== XP_003132357.4 (succinate--CoA ligase) in Sus scrofa ==

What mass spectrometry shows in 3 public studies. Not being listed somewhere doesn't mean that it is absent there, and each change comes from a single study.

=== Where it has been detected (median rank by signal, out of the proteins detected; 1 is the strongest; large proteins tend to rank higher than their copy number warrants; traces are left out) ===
• heart — no. 190 of 1300 (2 studies, 170 to 200)
• skeletal muscle (thigh) — no. 600 of 1700 (1 study)
• skeletal muscle (upper arm) — no. 600 of 1600 (1 study)
• muscle satellite cells — no. 1000 of 2700 (1 study)
• skeletal muscle — no. 880 of 1800 (2 studies, 560 to 1200)